**PCDHGA10 Protocadherin gamma-A10, Homo sapiens**

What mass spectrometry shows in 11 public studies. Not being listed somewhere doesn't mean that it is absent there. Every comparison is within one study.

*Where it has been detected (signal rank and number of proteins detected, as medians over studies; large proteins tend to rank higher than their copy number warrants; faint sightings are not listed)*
carotid atherosclerotic plaque	#2800 of 4400 (1 study)

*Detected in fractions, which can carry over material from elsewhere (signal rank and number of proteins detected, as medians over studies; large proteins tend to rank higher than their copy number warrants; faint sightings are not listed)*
colorectal cancer organoids, culture medium	#570 of 3700 (1 study)
HFFF-TERT fibroblasts, cell surface	#430 of 1900 (2 studies, 290 to 570)

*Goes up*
leukocyte adhesion deficiency vs healthy — purified blood neutrophil granulocytes from humans — 1.6x (n=3)
10 mM FAC vs untreated — human Huh7 hepatoma cells — quantified only in 10 mM FAC (n=4)
serum starvation (0.01% FBS, 1 day) vs complete medium — proliferative early-passage human IMR90 lung fibroblasts — 2x (n=3)
iPSC-derived endothelial cells (day 21) vs undifferentiated iPSCs — human iPSC-derived endothelial cells vs human induced pluripotent stem cells — quantified only in iEC (n=3)

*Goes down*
vaccinia virus infection (18 h) vs mock — human HFFF-TERT fibroblasts, cell-surface glycoprotein enrichment — 3.3x (n=2)
10 mM FAC with copper vs 10 mM FAC alone — human Huh7 hepatoma cells — 1.6x (n=4)
aging vs control — human WI-38 fibroblast cells — 2.1x

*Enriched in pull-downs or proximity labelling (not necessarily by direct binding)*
wild-type envelope pull-down vs control pull-down — anti-FLAG pull-downs from human Huh7 cells expressing FLAG-tagged dengue virus envelope protein — quantified only in Huh7 WT E (n=3)
E273T envelope pull-down vs control pull-down — anti-FLAG pull-downs from human Huh7 cells expressing FLAG-tagged dengue virus envelope protein — quantified only in Huh7 E273T (n=3)
TYK2-TurboID vs TurboID-GFP-NES, both with IFN-α2 for 20 min — streptavidin pull-downs of biotinylated proteins from human MRC-5/hTERT lung fibroblasts expressing TurboID fusions — quantified only in TYK2 20 min (n=3)